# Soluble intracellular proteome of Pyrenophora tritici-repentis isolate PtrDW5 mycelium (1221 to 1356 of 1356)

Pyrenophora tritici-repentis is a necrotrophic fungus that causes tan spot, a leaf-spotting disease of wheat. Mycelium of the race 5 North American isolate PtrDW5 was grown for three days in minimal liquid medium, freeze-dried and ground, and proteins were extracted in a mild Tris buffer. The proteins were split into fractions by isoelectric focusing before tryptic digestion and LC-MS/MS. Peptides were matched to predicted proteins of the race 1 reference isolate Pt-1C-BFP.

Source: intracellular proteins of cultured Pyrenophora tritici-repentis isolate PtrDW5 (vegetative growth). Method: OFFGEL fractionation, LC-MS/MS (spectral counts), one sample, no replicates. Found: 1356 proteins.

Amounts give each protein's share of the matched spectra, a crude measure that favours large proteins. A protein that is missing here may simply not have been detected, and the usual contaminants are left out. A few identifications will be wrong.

PTRT_08402 (Pyrenophora tritici-repentis conserved hypothetical protein (2298 aa)): 49 ppm; PTRT_10637 (Pyrenophora tritici-repentis hypothetical protein (600 aa)): 49 ppm; PTRT_00060 (Pyrenophora tritici-repentis conserved hypothetical protein (278 aa)): 49 ppm; PTRT_00518 (Pyrenophora tritici-repentis dipeptidyl-peptidase 3 (754 aa)): 49 ppm; PTRT_00907 (Pyrenophora tritici-repentis CIA30 family protein (254 aa)): 49 ppm; PTRT_01034 (Pyrenophora tritici-repentis conserved hypothetical protein (236 aa)): 49 ppm; PTRT_01568 (Pyrenophora tritici-repentis NAD dependent epimerase/dehydratase family protein (327 aa)): 49 ppm; PTRT_03132 (Pyrenophora tritici-repentis dynein heavy chain (4326 aa)): 49 ppm; PTRT_03307 (Pyrenophora tritici-repentis condensin subunit Cut3 (1472 aa)): 49 ppm; PTRT_11241 (Pyrenophora tritici-repentis conserved hypothetical protein (754 aa)): 49 ppm; PTRT_11049 (Pyrenophora tritici-repentis predicted protein (116 aa)): 49 ppm; PTRT_10584 (Pyrenophora tritici-repentis beta,beta-carotene 9',10'-dioxygenase (548 aa)): 49 ppm; PTRT_10571 (Pyrenophora tritici-repentis conserved hypothetical protein (444 aa)): 49 ppm; PTRT_10481 (Pyrenophora tritici-repentis phytanoyl-CoA dioxygenase family protein (316 aa)): 49 ppm; PTRT_10178 (Pyrenophora tritici-repentis glutathione transferase (263 aa)): 49 ppm; PTRT_09353 (Pyrenophora tritici-repentis conserved hypothetical protein (440 aa)): 49 ppm; PTRT_09188 (Pyrenophora tritici-repentis 26S proteasome regulatory subunit RPN1 (457 aa)): 49 ppm; PTRT_08983 (Pyrenophora tritici-repentis U2 small nuclear ribonucleoprotein B (245 aa)): 49 ppm; PTRT_04335 (Pyrenophora tritici-repentis conserved hypothetical protein (218 aa)): 49 ppm; PTRT_07810 (Pyrenophora tritici-repentis LEA domain containing protein (1865 aa)): 49 ppm; PTRT_07501 (Pyrenophora tritici-repentis predicted protein (147 aa)): 49 ppm; PTRT_07322 (Pyrenophora tritici-repentis hypothetical protein (318 aa)): 49 ppm.
PTRT_04421 (Pyrenophora tritici-repentis casein kinase I isoform gamma-3 (450 aa)): 49 ppm; PTRT_05818 (Pyrenophora tritici-repentis ribose-phosphate pyrophosphokinase 4 (322 aa)): 49 ppm; PTRT_05519 (Pyrenophora tritici-repentis conserved hypothetical protein (253 aa)): 49 ppm; PTRT_11098 (Pyrenophora tritici-repentis conserved hypothetical protein (181 aa)): 49 ppm; PTRT_10311 (Pyrenophora tritici-repentis beta-lactamase (395 aa)): 49 ppm; PTRT_04466 (Pyrenophora tritici-repentis conserved hypothetical protein (521 aa)): 49 ppm; PTRT_05270 (Pyrenophora tritici-repentis conserved hypothetical protein (443 aa)): 49 ppm; PTRT_00630 (Pyrenophora tritici-repentis ubiquitin-conjugating enzyme E2-24 kDa (247 aa)): 49 ppm; PTRT_00844 (Pyrenophora tritici-repentis branched-chain-amino-acid aminotransferase (415 aa)): 49 ppm; PTRT_00996 (Pyrenophora tritici-repentis uracil phosphoribosyltransferase (246 aa)): 49 ppm; PTRT_01169 (Pyrenophora tritici-repentis imidazoleglycerol-phosphate dehydratase (235 aa)): 49 ppm; PTRT_02394 (Pyrenophora tritici-repentis conserved hypothetical protein (198 aa)): 49 ppm; PTRT_03442 (Pyrenophora tritici-repentis cytochrome b-c1 complex subunit 2, mitochondrial precursor (459 aa)): 49 ppm; PTRT_09860 (Pyrenophora tritici-repentis conserved hypothetical protein (180 aa)): 49 ppm; PTRT_05218 (Pyrenophora tritici-repentis conserved hypothetical protein (322 aa)): 49 ppm; PTRT_04470 (Pyrenophora tritici-repentis conserved hypothetical protein (379 aa)): 49 ppm; PTRT_05410 (Pyrenophora tritici-repentis glutamine synthetase (488 aa)): 49 ppm; PTRT_06159 (Pyrenophora tritici-repentis TPR repeat-containing protein (871 aa)): 49 ppm; PTRT_06303 (Pyrenophora tritici-repentis glutathione transferase omega-1 (270 aa)): 49 ppm; PTRT_06609 (Pyrenophora tritici-repentis GPI transamidase component GPI16 precursor (603 aa)): 49 ppm; PTRT_06778 (Pyrenophora tritici-repentis conserved hypothetical protein (602 aa)): 49 ppm; PTRT_07775 (Pyrenophora tritici-repentis ARP2/3 actin-organizing complex subunit Arc34 (319 aa)): 49 ppm.
PTRT_08144 (Pyrenophora tritici-repentis short chain dehydrogenase (263 aa)): 49 ppm; PTRT_08518 (Pyrenophora tritici-repentis succinyl-CoA ligase beta-chain (444 aa)): 49 ppm; PTRT_09158 (Pyrenophora tritici-repentis norsolorinic acid reductase (385 aa)): 49 ppm; PTRT_04703 (Pyrenophora tritici-repentis nuclear elongation and deformation protein 1 (752 aa)): 49 ppm; PTRT_03253 (Pyrenophora tritici-repentis tubulin folding cofactor C (328 aa)): 37 ppm; PTRT_03145 (Pyrenophora tritici-repentis Zn(II)2Cys6 cluster transcripitional activator (793 aa)): 37 ppm; PTRT_03027 (Pyrenophora tritici-repentis aminopeptidase Y precursor (510 aa)): 37 ppm; PTRT_02863 (Pyrenophora tritici-repentis pre-mRNA-processing factor 39 (565 aa)): 37 ppm; PTRT_01716 (Pyrenophora tritici-repentis hypothetical protein (264 aa)): 37 ppm; PTRT_03594 (Pyrenophora tritici-repentis predicted protein (878 aa)): 37 ppm; PTRT_01418 (Pyrenophora tritici-repentis endoplasmic reticulum vesicle protein 25 precursor (220 aa)): 37 ppm; PTRT_08738 (Pyrenophora tritici-repentis hypothetical protein (1007 aa)): 37 ppm; PTRT_08460 (Pyrenophora tritici-repentis conserved hypothetical protein (188 aa)): 37 ppm; PTRT_08391 (Pyrenophora tritici-repentis AP-2 complex subunit alpha (934 aa)): 37 ppm; PTRT_07941 (Pyrenophora tritici-repentis pre-mRNA splicing factor (2226 aa)): 37 ppm; PTRT_07913 (Pyrenophora tritici-repentis hypothetical protein (154 aa)): 37 ppm; PTRT_07747 (Pyrenophora tritici-repentis tRNA (guanine) methyltransferase Trm5 (460 aa)): 37 ppm; PTRT_07627 (Pyrenophora tritici-repentis cystathionine gamma-lyase (412 aa)): 37 ppm; PTRT_07527 (Pyrenophora tritici-repentis endoplasmic reticulum-Golgi intermediate compartment protein 3 (438 aa)): 37 ppm; PTRT_07022 (Pyrenophora tritici-repentis predicted protein (1119 aa)): 37 ppm; PTRT_06555 (Pyrenophora tritici-repentis conserved hypothetical protein (289 aa)): 37 ppm; PTRT_06306 (Pyrenophora tritici-repentis H/ACA ribonucleoprotein complex subunit 1 (216 aa)): 37 ppm.
PTRT_05379 (Pyrenophora tritici-repentis expression library immunization antigen 1 (219 aa)): 37 ppm; PTRT_05305 (Pyrenophora tritici-repentis U3 small nucleolar RNA-associated protein 5 (413 aa)): 37 ppm; PTRT_04945 (Pyrenophora tritici-repentis conserved hypothetical protein (145 aa)): 37 ppm; PTRT_04314 (Pyrenophora tritici-repentis ornithine carbamoyltransferase, mitochondrial precursor (358 aa)): 37 ppm; PTRT_04266 (Pyrenophora tritici-repentis conserved hypothetical protein (310 aa)): 37 ppm; PTRT_08496 (Pyrenophora tritici-repentis conserved hypothetical protein (517 aa)): 37 ppm; PTRT_08751 (Pyrenophora tritici-repentis MYB and HSA domain containing protein (1457 aa)): 37 ppm; PTRT_04137 (Pyrenophora tritici-repentis 3'-phosphoadenosine 5'-phosphatase isoform A (137 aa)): 37 ppm; PTRT_08928 (Pyrenophora tritici-repentis conserved hypothetical protein (150 aa)): 37 ppm; PTRT_11695 (Pyrenophora tritici-repentis NADH dehydrogenase flavoprotein 2, mitochondrial precursor (285 aa)): 37 ppm; PTRT_11486 (Pyrenophora tritici-repentis conserved hypothetical protein (461 aa)): 37 ppm; PTRT_11293 (Pyrenophora tritici-repentis orotate phosphoribosyltransferase (234 aa)): 37 ppm; PTRT_11253 (Pyrenophora tritici-repentis UBA domain containing protein Mud1 (454 aa)): 37 ppm; PTRT_10857 (Pyrenophora tritici-repentis predicted protein (302 aa)): 37 ppm; PTRT_10774 (Pyrenophora tritici-repentis ferrochelatase, mitochondrial precursor (430 aa)): 37 ppm; PTRT_10696 (Pyrenophora tritici-repentis lactonohydrolase (363 aa)): 37 ppm; PTRT_10373 (Pyrenophora tritici-repentis homoserine acetyltransferase family protein (357 aa)): 37 ppm; PTRT_10318 (Pyrenophora tritici-repentis pre-mRNA processing splicing factor 8 (2916 aa)): 37 ppm; PTRT_10211 (Pyrenophora tritici-repentis conserved hypothetical protein (105 aa)): 37 ppm; PTRT_09954 (Pyrenophora tritici-repentis conserved hypothetical protein (247 aa)): 37 ppm; PTRT_09693 (Pyrenophora tritici-repentis acetyltransferase (221 aa)): 37 ppm; PTRT_09542 (Pyrenophora tritici-repentis splicesome-associated protein (496 aa)): 37 ppm.
PTRT_09313 (Pyrenophora tritici-repentis conserved hypothetical protein (138 aa)): 37 ppm; PTRT_09011 (Pyrenophora tritici-repentis FAD synthetase (225 aa)): 37 ppm; PTRT_01441 (Pyrenophora tritici-repentis conserved hypothetical protein (281 aa)): 37 ppm; PTRT_02323 (Pyrenophora tritici-repentis beta-galactosidase (610 aa)): 37 ppm; PTRT_01391 (Pyrenophora tritici-repentis FAD binding domain containing protein (542 aa)): 37 ppm; PTRT_00993 (Pyrenophora tritici-repentis seryl-tRNA synthetase (477 aa)): 37 ppm; PTRT_05900 (Pyrenophora tritici-repentis rRNA biogenesis protein RRP5 (1761 aa)): 37 ppm; PTRT_05774 (Pyrenophora tritici-repentis tRNA pseudouridine synthase B (460 aa)): 37 ppm; PTRT_05362 (Pyrenophora tritici-repentis N-carbamoyl-L-amino acid hydrolase (504 aa)): 37 ppm; PTRT_04558 (Pyrenophora tritici-repentis FAD binding domain containing protein (510 aa)): 37 ppm; PTRT_03578 (Pyrenophora tritici-repentis conserved hypothetical protein (191 aa)): 37 ppm; PTRT_03496 (Pyrenophora tritici-repentis conserved hypothetical protein (901 aa)): 37 ppm; PTRT_03125 (Pyrenophora tritici-repentis carboxypeptidase Y precursor (488 aa)): 37 ppm; PTRT_02907 (Pyrenophora tritici-repentis periplasmic beta-glucosidase precursor (775 aa)): 37 ppm; PTRT_02843 (Pyrenophora tritici-repentis conserved hypothetical protein (352 aa)): 37 ppm; PTRT_02722 (Pyrenophora tritici-repentis predicted protein (922 aa)): 37 ppm; PTRT_02509 (Pyrenophora tritici-repentis vacuolar ATP synthase subunit D (366 aa)): 37 ppm; PTRT_01993 (Pyrenophora tritici-repentis structural maintenance of chromosomes protein 3 (1207 aa)): 37 ppm; PTRT_01987 (Pyrenophora tritici-repentis hypothetical protein (448 aa)): 37 ppm; PTRT_01732 (Pyrenophora tritici-repentis paraben-hydrolyzing esterase precursor (536 aa)): 37 ppm; PTRT_01602 (Pyrenophora tritici-repentis acylase ACY 1 (621 aa)): 37 ppm; PTRT_00933 (Pyrenophora tritici-repentis aldehyde dehydrogenase (500 aa)): 37 ppm.
PTRT_00719 (Pyrenophora tritici-repentis conserved hypothetical protein (79 aa)): 37 ppm; PTRT_00402 (Pyrenophora tritici-repentis nuclear cap-binding protein subunit 2 (169 aa)): 37 ppm; PTRT_00322 (Pyrenophora tritici-repentis myosin type-2 heavy chain 2 (2306 aa)): 37 ppm; PTRT_05942 (Pyrenophora tritici-repentis glycine cleavage system H protein, mitochondrial precursor (173 aa)): 37 ppm; PTRT_06290 (Pyrenophora tritici-repentis conserved hypothetical protein (246 aa)): 37 ppm; PTRT_06581 (Pyrenophora tritici-repentis conserved hypothetical protein (199 aa)): 37 ppm; PTRT_09835 (Pyrenophora tritici-repentis conserved hypothetical protein (298 aa)): 37 ppm; PTRT_00780 (Pyrenophora tritici-repentis conserved hypothetical protein (369 aa)): 37 ppm; PTRT_00475 (Pyrenophora tritici-repentis pre-mRNA splicing factor ATP-dependent RNA helicase PRP16 (767 aa)): 37 ppm; PTRT_00406 (Pyrenophora tritici-repentis phosphorylcholine phosphatase (358 aa)): 37 ppm; PTRT_00366 (Pyrenophora tritici-repentis conserved hypothetical protein (462 aa)): 37 ppm; PTRT_00289 (Pyrenophora tritici-repentis carboxypeptidase cpdS precursor (549 aa)): 37 ppm; PTRT_11301 (Pyrenophora tritici-repentis GDSL lipase/acylhydrolase family protein (357 aa)): 37 ppm; PTRT_10425 (Pyrenophora tritici-repentis conserved hypothetical protein (212 aa)): 37 ppm; PTRT_10185 (Pyrenophora tritici-repentis pre-mRNA-splicing factor rse1 (1248 aa)): 37 ppm; PTRT_09834 (Pyrenophora tritici-repentis coatomer subunit epsilon (298 aa)): 37 ppm; PTRT_07044 (Pyrenophora tritici-repentis conserved hypothetical protein (130 aa)): 37 ppm; PTRT_09642 (Pyrenophora tritici-repentis plasma membrane calcium-transporting ATPase 4 (1255 aa)): 37 ppm; PTRT_09425 (Pyrenophora tritici-repentis predicted protein (222 aa)): 37 ppm; PTRT_08809 (Pyrenophora tritici-repentis endoribonuclease dcr-1 (1573 aa)): 37 ppm; PTRT_08695 (Pyrenophora tritici-repentis hypothetical protein (207 aa)): 37 ppm; PTRT_08483 (Pyrenophora tritici-repentis IMP-specific 5'-nucleotidase 1 (419 aa)): 37 ppm.
PTRT_07804 (Pyrenophora tritici-repentis uroporphyrinogen decarboxylase (366 aa)): 37 ppm; PTRT_07662 (Pyrenophora tritici-repentis endoplasmic oxidoreductin-1 precursor (602 aa)): 37 ppm; PTRT_07642 (Pyrenophora tritici-repentis paired amphipathic helix protein Sin3a (1570 aa)): 37 ppm; PTRT_11702 (Pyrenophora tritici-repentis conserved hypothetical protein (646 aa)): 37 ppm.